RHTO_00414 DJ-1 family protein in Rhodotorula toruloides

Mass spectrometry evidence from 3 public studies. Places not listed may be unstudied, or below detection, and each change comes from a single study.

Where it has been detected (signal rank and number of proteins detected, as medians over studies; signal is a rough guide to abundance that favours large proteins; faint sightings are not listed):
* cultured cells — rank 1100 of 2800 (3 studies, 870 to 1400)

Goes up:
* xylose vs glucose as sole carbon source [Rhodotorula toruloides CBS 14 cells grown in batch bioreactor cultures under nitrogen limitation]: 1.6-fold (n=3)

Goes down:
* 120 h stationary phase vs 48 h exponential phase [Rhodotorula toruloides cells grown on xylose in batch bioreactors]: 1.5-fold (n=3)
* 168 h late stationary phase vs 48 h exponential phase [Rhodotorula toruloides cells grown on xylose in batch bioreactors]: 1.7-fold (n=3)